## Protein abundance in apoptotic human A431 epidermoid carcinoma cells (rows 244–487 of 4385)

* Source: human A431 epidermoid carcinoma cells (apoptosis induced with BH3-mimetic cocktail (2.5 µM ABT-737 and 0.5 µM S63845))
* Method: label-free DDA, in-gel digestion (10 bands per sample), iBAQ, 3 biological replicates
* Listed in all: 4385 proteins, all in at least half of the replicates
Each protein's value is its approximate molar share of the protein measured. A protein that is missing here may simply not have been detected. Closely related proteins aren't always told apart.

* RUVBL1  0.076%
* ST13/ST13P5  0.075%
* RPL24  0.075%
* XRCC6  0.075%
* RPS24  0.075%
* RPL39P5/RPL39  0.074%
* RPL6  0.074%
* EIF2S3/EIF2S3B  0.073%
* SUB1  0.073%
* UBE2V1  0.073%
* ETFB  0.072%
* FLNB  0.072%
* RAB1A  0.072%
* ATP1A1  0.072%
* KRT5  0.072%
* GPI  0.072%
* ENO2  0.071%
* YARS1  0.071%
* PRDX3  0.071%
* GARS1  0.069%
* EFHD2  0.069%
* MAL2  0.069%
* GSTO1  0.068%
* HNRNPH1  0.068%
* ANP32B  0.068%
* VCL  0.068%
* TUFM  0.068%
* HADHB  0.068%
* RPL18  0.067%
* CKAP4  0.067%
* UQCRQ  0.067%
* STOML2  0.067%
* ASNS  0.066%
* SNRPD3  0.066%
* HADHA  0.066%
* CAPN2  0.066%
* RPL15  0.065%
* YBX1  0.065%
* HSD17B10  0.065%
* SSB  0.064%
* GCLC  0.064%
* TPD52L2  0.064%
* LGALS3  0.064%
* KARS1  0.064%
* ATP5PD  0.064%
* CS  0.063%
* TACSTD2  0.063%
* TPM3  0.063%
* SNRPD1  0.062%
* H2AZ2/H2AZ1  0.062%
* JUP  0.062%
* ATP5MK  0.061%
* ECHS1  0.061%
* NUDC  0.061%
* ARPC4  0.061%
* PDIA4  0.061%
* RUVBL2  0.061%
* MSN  0.06%
* PCK2  0.06%
* ARF1/ARF3  0.06%
* TPT1  0.059%
* EIF2S1  0.059%
* RPL10  0.059%
* AKR1A1  0.059%
* TUBB8  0.059%
* GNG12  0.058%
* RNH1  0.058%
* RBBP4  0.057%
* PABPC1  0.057%
* RPL9  0.056%
* RPS29  0.056%
* SND1  0.056%
* ANXA4  0.056%
* PAICS  0.056%
* HLA-A  0.056%
* NDRG1  0.056%
* PTGES3  0.056%
* PPP2R1A  0.055%
* FAM3C  0.055%
* UBE2D3  0.055%
* DARS1  0.055%
* CTTN  0.055%
* ACTR3  0.055%
* ECI1  0.054%
* PSMA3  0.054%
* NONO  0.054%
* PSMA5  0.054%
* UQCRC1  0.054%
* VAT1  0.053%
* RARS1  0.053%
* RAC1/RAC3  0.053%
* HNRNPAB  0.052%
* RPL27A  0.052%
* KRT14  0.052%
* SEPTIN2  0.052%
* H1-5  0.052%
* CSE1L  0.052%
* RPL13A  0.051%
* LTA4H  0.051%
* NUDT5  0.051%
* YWHAH  0.051%
* GOT1  0.051%
* ATP5PO  0.051%
* PSMA4  0.051%
* CAPN1  0.051%
* FUBP1  0.051%
* PEBP1  0.051%
* CLTC  0.05%
* ILF2  0.05%
* KPNB1  0.05%
* RPS7  0.05%
* RPN1  0.05%
* TBCA  0.05%
* COMT  0.05%
* UQCRC2  0.05%
* MTHFD1  0.049%
* NARS1  0.049%
* SH3BGRL3  0.049%
* RPL34  0.049%
* PSMA6  0.049%
* XRCC5  0.049%
* ATP5F1EP2/ATP5F1E  0.048%
* MTPN  0.048%
* H2BC11  0.048%
* TOMM22  0.048%
* FH  0.048%
* CTNNA1  0.047%
* PLS3  0.047%
* RPL35  0.047%
* APEX1  0.047%
* SRSF1  0.047%
* S100A14  0.047%
* ATIC  0.047%
* HK1  0.047%
* RHOC  0.046%
* PRDX2  0.046%
* DLD  0.046%
* ERH  0.046%
* HMGB3  0.046%
* SRSF3  0.046%
* DHX9  0.046%
* SLIRP  0.046%
* CBX3  0.046%
* SERBP1  0.046%
* SLC25A24  0.045%
* CYB5R3  0.045%
* HINT1  0.045%
* LY6D  0.045%
* ACO2  0.045%
* CSTA  0.045%
* UBE2L3  0.045%
* UBE2N  0.045%
* PSMC6  0.045%
* SEC61B  0.045%
* HSPA4  0.045%
* IMPDH2  0.044%
* SLC25A3  0.044%
* APRT  0.044%
* LGALS1  0.044%
* CPNE1  0.044%
* MAT2A  0.044%
* MAPK1  0.044%
* ETFA  0.044%
* UQCRB  0.044%
* S100A10  0.044%
* TARS1  0.044%
* FKBP3  0.044%
* EIF3A  0.044%
* DLST  0.043%
* DDX17  0.043%
* OTUB1  0.043%
* LASP1  0.043%
* PFN2  0.043%
* CDC37  0.042%
* IMMT  0.042%
* CORO1C  0.042%
* HNRNPA3  0.042%
* ALDH2  0.042%
* RPL32  0.042%
* RAB11B  0.041%
* CLIC4  0.041%
* TUBA1C  0.041%
* CAV1  0.041%
* S100A16  0.041%
* NIPSNAP2  0.041%
* KRT6A  0.04%
* PSMB2  0.04%
* HDGF  0.04%
* ANXA11  0.04%
* CARS1  0.04%
* ATP5F1C  0.04%
* TOMM70  0.04%
* PSPH  0.04%
* GLO1  0.04%
* ELOC  0.04%
* MVP  0.04%
* GSS  0.039%
* PPP1CA  0.039%
* VAMP8  0.039%
* TOMM40  0.039%
* IQGAP1  0.039%
* ARPC3  0.039%
* NAP1L4  0.038%
* HADH  0.038%
* RAB6A  0.038%
* RPS15  0.038%
* SNRPA1  0.038%
* COX4I1  0.038%
* SRP14  0.038%
* PGRMC2  0.038%
* SNRNP70  0.038%
* EIF3F  0.038%
* UBE2I  0.038%
* TRIM4  0.037%
* ACOT7  0.037%
* GLRX3  0.037%
* DEK  0.037%
* FKBP4  0.037%
* OLA1  0.037%
* LSM3  0.037%
* TXNDC17  0.037%
* ALDOC  0.036%
* PGRMC1  0.036%
* RAB5C  0.036%
* MAPRE1  0.036%
* SLC1A5  0.036%
* NIT2  0.036%
* WDR1  0.036%
* TMED10  0.036%
* SARS1  0.036%
* PFDN4  0.035%
* EIF2S2  0.035%
* EIF4E  0.035%
* IL1RN  0.035%
* EIF3B  0.035%
* EIF3L  0.035%
* CRKL  0.035%
* SLC7A5  0.035%
* CYB5R1  0.035%
* HNRNPUL2  0.035%
* PYGL  0.034%
* RPL17  0.034%
* PGLS  0.034%
* ALDH7A1  0.034%